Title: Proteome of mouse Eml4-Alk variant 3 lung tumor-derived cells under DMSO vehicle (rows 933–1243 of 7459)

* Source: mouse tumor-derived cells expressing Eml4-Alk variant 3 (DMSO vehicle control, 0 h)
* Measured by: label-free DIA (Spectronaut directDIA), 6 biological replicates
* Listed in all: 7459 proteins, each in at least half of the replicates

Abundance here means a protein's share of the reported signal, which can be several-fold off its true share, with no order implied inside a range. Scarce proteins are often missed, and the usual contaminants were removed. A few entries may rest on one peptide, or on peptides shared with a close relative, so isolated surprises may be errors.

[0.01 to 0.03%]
Symbol,Protein
Ablim1,Actin-binding LIM protein 1
Acadvl,"Very long-chain specific acyl-CoA dehydrogenase, mitochondrial"
Acsl3,Fatty acid CoA ligase Acsl3
Actbl2,Beta-actin-like protein 2
Actl6a,Actin-like protein 6A
Aip,AH receptor-interacting protein
Alad,Delta-aminolevulinic acid dehydratase
Ap1m1,AP-1 complex subunit mu-1
Ap2a1,AP-2 complex subunit alpha-1
Ap2a2,AP-2 complex subunit alpha-2
Ap2m1,AP-2 complex subunit mu
Ap2s1,AP-2 complex subunit sigma
Arf6,ADP-ribosylation factor 6
Arl3,ADP-ribosylation factor-like protein 3
Arpc2,Actin-related protein 2/3 complex subunit 2
Atg4d,Cysteine protease ATG4D
Atn1,Atrophin-1
Atxn10,Ataxin-10
Atxn2l,Ataxin-2-like protein
Baiap2l1,BAR/IMD domain-containing adapter protein 2-like 1
Basp1,Brain acid soluble protein 1
Blmh,Bleomycin hydrolase
Blvra,Biliverdin reductase A
Bola2,BolA-like protein 2
Bud31,Protein BUD31 homolog
Bysl,Bystin
Bzw2,eIF5-mimic protein 1
Cab39,Calcium-binding protein 39
Camk2d,Calcium/calmodulin-dependent protein kinase type II subunit delta
Carhsp1,Calcium-regulated heat stable protein 1
Cavin1,Caveolae-associated protein 1
Cbr1,Carbonyl reductase [NADPH] 1
Ccar1,Cell division cycle and apoptosis regulator protein 1
Cd44,CD44 antigen
Cdc34,Ubiquitin-conjugating enzyme E2 R1
Cdh1,Cadherin-1
Cdk4,Cyclin-dependent kinase 4
Cdv3,Protein CDV3
Celf3,CUGBP Elav-like family member 3
Cfl2,Cofilin-2
Chd4,DNA helicase
Ciapin1,Anamorsin
Ckap4,Cytoskeleton-associated protein 4
Clic4,Chloride intracellular channel protein 4
Clptm1,Putative lipid scramblase CLPTM1
Cobll1,Cordon-bleu protein-like 1
Colgalt1,Procollagen galactosyltransferase 1
Cops4,COP9 signalosome complex subunit 4
Cops5,COP9 signalosome complex subunit 5
Cops6,COP9 signalosome complex subunit 6
Cpne8,Copine-8
Cpsf3,Cleavage and polyadenylation specificity factor subunit 3
Cpsf7,Cleavage and polyadenylation specificity factor subunit 7
Ctbp1,C-terminal-binding protein 1
Ctnnbl1,Beta-catenin-like protein 1
Ctsz,Cathepsin Z
Cul3,Cullin-3
Cyc1,"Cytochrome c1, heme protein, mitochondrial"
Cycs,"Cytochrome c, somatic"
Cyth2,Cytohesin-2
Czib,CXXC motif containing zinc binding protein
Dazap1,DAZ-associated protein 1
Ddx46,Probable ATP-dependent RNA helicase DDX46
Decr1,"2,4-dienoyl-CoA reductase [(3E)-enoyl-CoA-producing], mitochondrial"
Dhfr,Dihydrofolate reductase
Dhrs7b,Dehydrogenase/reductase SDR family member 7B
Dkc1,H/ACA ribonucleoprotein complex subunit DKC1
Dnajb11,DnaJ homolog subfamily B member 11
Dnajc2,DnaJ homolog subfamily C member 2
Dnajc9,DnaJ homolog subfamily C member 9
Dnm1l,Dynamin-1-like protein
Dnm2,Dynamin GTPase
Drg1,Developmentally-regulated GTP-binding protein 1
Dynlrb1,Dynein light chain roadblock-type 1
Ecpas,Proteasome adapter and scaffold protein ECM29
Edf1,Endothelial differentiation-related factor 1
Eif1b,Eukaryotic translation initiation factor 1b
Eif2b5,Translation initiation factor eIF2B subunit epsilon
Eif3j2,Eukaryotic translation initiation factor 3 subunit J-B
Eif3m,Eukaryotic translation initiation factor 3 subunit M
Eloc,Elongin-C
Ep300,Histone acetyltransferase p300
Epha2,Ephrin type-A receptor 2
Erlin2,Erlin-2
Erp44,Endoplasmic reticulum resident protein 44
Exosc3,Exosome complex component RRP40
Exosc8,Exosome complex component RRP43
Fip1l1,Pre-mRNA 3'-end-processing factor FIP1
Fkbp10,Peptidyl-prolyl cis-trans isomerase FKBP10
Fkbp5,Peptidyl-prolyl cis-trans isomerase FKBP5
Flii,Protein flightless-1 homolog
Flnc,Filamin-C
Fubp3,Far upstream element (FUSE)-binding protein 3
Fut8,"Alpha-(1,6)-fucosyltransferase"
G3bp2,Ras GTPase-activating protein-binding protein 2
Git1,ARF GTPase-activating protein GIT1
Glg1,Golgi apparatus protein 1
Glo1,Lactoylglutathione lyase
Glrx5,"Glutaredoxin-related protein 5, mitochondrial"
Gnai2,Guanine nucleotide-binding protein G(i) subunit alpha-2
Gpd1l,Glycerol-3-phosphate dehydrogenase 1-like protein
Gpd2,"Glycerol-3-phosphate dehydrogenase, mitochondrial"
Grb2,Growth factor receptor-bound protein 2
Gsdmd,Gasdermin-D
Hcfc1,Host cell factor 1
Hdac6,Protein deacetylase HDAC6
Hm13,Signal peptide peptidase
Hnrnpul2,Heterogeneous nuclear ribonucleoprotein U-like protein 2
Hpcal1,Hippocalcin-like protein 1
Hspa14,Heat shock 70 kDa protein 14
Hspa1b,Heat shock 70 kDa protein 1B
Hspbp1,Hsp70-binding protein 1
Huwe1,E3 ubiquitin-protein ligase HUWE1
Idh3b,Isocitrate dehydrogenase
Igf2bp1,Insulin-like growth factor 2 mRNA-binding protein 1
Igf2bp2,Insulin-like growth factor 2 mRNA-binding protein 2
Ilf2,Interleukin enhancer-binding factor 2
Ints2,Integrator complex subunit 2
Itpr3,"Inositol 1,4,5-trisphosphate-gated calcium channel ITPR3"
Ivd,"Isovaleryl-CoA dehydrogenase, mitochondrial"
Kif2a,Kinesin-like protein KIF2A
Kif2c,Kinesin-like protein KIF2C
Kif5b,Kinesin-1 heavy chain
Knl1,Outer kinetochore KNL1 complex subunit KNL1
Larp1,La-related protein 1
Lig1,DNA ligase
Lin7a,Protein lin-7 homolog A
Lrrc40,Leucine-rich repeat-containing protein 40
Lsm6,U6 snRNA-associated Sm-like protein LSm6
Lsm8,U6 snRNA-associated Sm-like protein LSm8
Map2k1,Dual specificity mitogen-activated protein kinase kinase 1
Map2k2,Dual-specificity mitogen-activated protein kinase kinase 2
Mat1a,S-adenosylmethionine synthase isoform type-1
Mat2b,Methionine adenosyltransferase 2 subunit beta
Mcu,"Calcium uniporter protein, mitochondrial"
Me2,"NAD-dependent malic enzyme, mitochondrial"
Metap1,Methionine aminopeptidase 1
Morf4l2,Mortality factor 4-like protein 2
Mov10,Putative helicase MOV-10
Mpp1,55 kDa erythrocyte membrane protein
Mrpl37,Large ribosomal subunit protein mL37
Msh6,DNA mismatch repair protein Msh6
Mta1,Metastasis-associated protein MTA1
Mta2,Metastasis-associated protein MTA2
Mtpn,Myotrophin
Mtrex,Exosome RNA helicase MTR4
Mug1,Murinoglobulin-1
Mvp,Major vault protein
Myo1c,Unconventional myosin-Ic
Nae1,NEDD8-activating enzyme E1 regulatory subunit
Nans,N-acetylneuraminate-9-phosphate synthase
Naxe,NAD(P)H-hydrate epimerase
Ncbp1,Nuclear cap-binding protein subunit 1
Ndufa10,"NADH dehydrogenase [ubiquinone] 1 alpha subcomplex subunit 10, mitochondrial"
Ndufb8,"NADH dehydrogenase [ubiquinone] 1 beta subcomplex subunit 8, mitochondrial"
Nedd8,Ubiquitin-like protein NEDD8
Nob1,RNA-binding protein NOB1
Nop2,Probable 28S rRNA (cytosine-C(5))-methyltransferase
Nop56,Nucleolar protein 56
Nop58,Nucleolar protein 58
Npc2,NPC intracellular cholesterol transporter 2
Npm3,Nucleoplasmin-3
Nt5c2,Cytosolic purine 5'-nucleotidase
Nucb1,Nucleobindin-1
Nudt21,Cleavage and polyadenylation specificity factor subunit 5
Nup155,Nuclear pore complex protein Nup155
Oga,Protein O-GlcNAcase
Orc1,Origin recognition complex subunit 1
Oxct1,"Succinyl-CoA:3-ketoacid coenzyme A transferase 1, mitochondrial"
Pak1,Non-specific serine/threonine protein kinase
Pak2,Serine/threonine-protein kinase PAK 2
Parp1,Poly [ADP-ribose] polymerase
Pcnp,PEST proteolytic signal-containing nuclear protein
Pdcd5,Programmed cell death protein 5
Pdlim1,PDZ and LIM domain protein 1
Pdlim5,PDZ and LIM domain protein 5
Pdxdc1,Pyridoxal-dependent decarboxylase domain-containing protein 1
Pfdn1,Prefoldin subunit 1
Pgam5,"Serine/threonine-protein phosphatase PGAM5, mitochondrial"
Pgls,6-phosphogluconolactonase
Pgm1,Phosphoglucomutase-1
Pgrmc1,Membrane-associated progesterone receptor component 1
Pgrmc2,Membrane-associated progesterone receptor component 2
Pin1,Peptidyl-prolyl cis-trans isomerase NIMA-interacting 1
Plpbp,Pyridoxal phosphate homeostasis protein
Pls1,Plastin-1
Plxna1,Plexin-A1
Polr1c,DNA-directed RNA polymerases I and III subunit RPAC1
Polr2k,"DNA-directed RNA polymerases I, II, and III subunit RPABC4"
Ppa2,"Inorganic pyrophosphatase 2, mitochondrial"
Ppp1r18,Phostensin
Ppp2r1b,Serine/threonine-protein phosphatase 2A 65 kDa regulatory subunit A beta isoform
Ppp2r2a,Serine/threonine-protein phosphatase 2A 55 kDa regulatory subunit B alpha isoform
Ppp2r5c,Serine/threonine-protein phosphatase 2A 56 kDa regulatory subunit gamma isoform
Praf2,PRA1 family protein 2
Prkar1a,cAMP-dependent protein kinase type I-alpha regulatory subunit
Prmt5,Protein arginine N-methyltransferase 5
Procr,Endothelial protein C receptor
Prps1l1,Ribose-phosphate diphosphokinase
Prpsap1,Phosphoribosyl pyrophosphate synthase-associated protein 1
Prxl2a,Peroxiredoxin-like 2A
Psmd12,26S proteasome non-ATPase regulatory subunit 12
Psmd4,26S proteasome non-ATPase regulatory subunit 4
Psmd6,26S proteasome non-ATPase regulatory subunit 6
Psmd9,26S proteasome non-ATPase regulatory subunit 9
Psmg1,Proteasome assembly chaperone 1
Purb,Transcriptional regulator protein Pur-beta
Pus7,Pseudouridylate synthase 7 homolog
Pycr3,Pyrroline-5-carboxylate reductase 3
Pygb,"Glycogen phosphorylase, brain form"
Rab5a,Ras-related protein Rab-5A
Ranbp3,Ran-binding protein 3
Rap1gds1,Rap1 GTPase-GDP dissociation stimulator 1
Raver1,Ribonucleoprotein PTB-binding 1
Rbm12,RNA-binding protein 12
Rbm15b,Putative RNA-binding protein 15B
Rbm25,RNA-binding protein 25
Rbm8a,RNA-binding protein 8A
Rbmxl1,"RNA binding motif protein, X-linked-like-1"
Rbx1,E3 ubiquitin-protein ligase RBX1
Rfc4,Replication factor C subunit 4
Rhoa,Transforming protein RhoA
Rpl39,Large ribosomal subunit protein eL39
Rps27a,Ubiquitin-ribosomal protein eS31 fusion protein
Rrm1,Ribonucleoside-diphosphate reductase large subunit
Rrm2,Ribonucleoside-diphosphate reductase subunit M2
Rsu1,Ras suppressor protein 1
Safb,Scaffold attachment factor B1
Sap18,18 kDa Sin3-associated polypeptide
Sart3,"Spliceosome associated factor 3, U4/U6 recycling protein"
Scamp3,Secretory carrier-associated membrane protein 3
Scp2,Sterol carrier protein 2
Sdcbp,Syntenin-1
Sec22b,Vesicle-trafficking protein SEC22b
Sec23b,Protein transport protein Sec23B
Sec24b,"Sec24-related gene family, member B (S. cerevisiae)"
Sec61b,Protein transport protein Sec61 subunit beta
Sec61g,Protein transport protein Sec61 subunit gamma
Sephs1,"Selenide, water dikinase 1"
Septin9,Septin-9
Serpinh1,Serpin H1
Sh3bgrl3,SH3 domain-binding glutamic acid-rich-like protein 3
Sh3gl1,Endophilin-A2
Sh3glb1,Endophilin-B1
Sh3kbp1,SH3 domain-containing kinase-binding protein 1
Sh3pxd2b,SH3 and PX domain-containing protein 2B
Slc25a1,"Tricarboxylate transport protein, mitochondrial"
Slc25a10,Mitochondrial dicarboxylate carrier
Slc25a12,"Electrogenic aspartate/glutamate antiporter SLC25A12, mitochondrial"
Slc2a1,"Solute carrier family 2, facilitated glucose transporter member 1"
Smc4,Structural maintenance of chromosomes protein 4
Snrpg,Small nuclear ribonucleoprotein G
Snw1,SNW domain-containing protein 1
Snx1,Sorting nexin-1
Snx12,Sorting nexin-12
Snx27,Sorting nexin-27
Sod2,"Superoxide dismutase [Mn], mitochondrial"
Stom,Stomatin
Stub1,E3 ubiquitin-protein ligase CHIP
Suclg1,"Succinate--CoA ligase [ADP/GDP-forming] subunit alpha, mitochondrial"
Sugt1,Protein SGT1 homolog
Tax1bp3,Tax1-binding protein 3
Tbcb,Tubulin-folding cofactor B
Tcerg1,Transcription elongation regulator 1
Thrap3,Thyroid hormone receptor-associated protein 3
Tial1,Nucleolysin TIAR
Timm50,Mitochondrial import inner membrane translocase subunit TIM50
Tjp1,Tight junction protein ZO-1
Tln2,Talin-2
Tm9sf3,Transmembrane 9 superfamily member 3
Tmem11,"Transmembrane protein 11, mitochondrial"
Tmem258,Dolichyl-diphosphooligosaccharide--protein glycosyltransferase subunit TMEM258
Tmsb4x,Thymosin beta-4
Tmx1,Thioredoxin-related transmembrane protein 1
Tmx3,Protein disulfide-isomerase TMX3
Tnpo2,Transportin-2
Tomm34,Mitochondrial import receptor subunit TOM34
Tpm3-rs7,"Tropomyosin 3, related sequence 7"
Tra2b,Transformer-2 protein homolog beta
Trmt112,Multifunctional methyltransferase subunit TRM112-like protein
Trmt2a,tRNA (uracil-5-)-methyltransferase homolog A
Trnt1,"CCA tRNA nucleotidyltransferase 1, mitochondrial"
Tsn,Translin
Tsr1,Pre-rRNA-processing protein TSR1 homolog
Tuba1c,Tubulin alpha-1C chain
Tubb2b,Tubulin beta-2B chain
Tubb4a,Tubulin beta-4A chain
Txndc12,Thioredoxin domain-containing protein 12
Txndc9,Thioredoxin domain-containing protein 9
Tyms,Thymidylate synthase
Uba2,SUMO-activating enzyme subunit 2
Ube2l3,Ubiquitin-conjugating enzyme E2 L3
Ubtf,Nucleolar transcription factor 1
Uggt1,UDP-glucose:glycoprotein glucosyltransferase 1
Ugp2,UTP--glucose-1-phosphate uridylyltransferase
Ugt1a7,UDP-glucuronosyltransferase 1A7
Uqcr10,Cytochrome b-c1 complex subunit 9
Uso1,General vesicular transport factor p115
Usp7,Ubiquitin carboxyl-terminal hydrolase 7
Vapb,Vesicle-associated membrane protein-associated protein B
Vasp,Vasodilator-stimulated phosphoprotein
Vdac3,Non-selective voltage-gated ion channel VDAC3
Vps26a,Vacuolar protein sorting-associated protein 26A
Vps4b,Vacuolar protein sorting-associated protein 4B
Vta1,Vacuolar protein sorting-associated protein VTA1 homolog
Wars1,"Tryptophan--tRNA ligase, cytoplasmic"
Wdr77,Methylosome protein WDR77
Xpnpep1,Xaa-Pro aminopeptidase 1
Xpo5,Exportin-5
Znf207,BUB3-interacting and GLEBS motif-containing protein ZNF207
Znf706,Zinc finger protein 706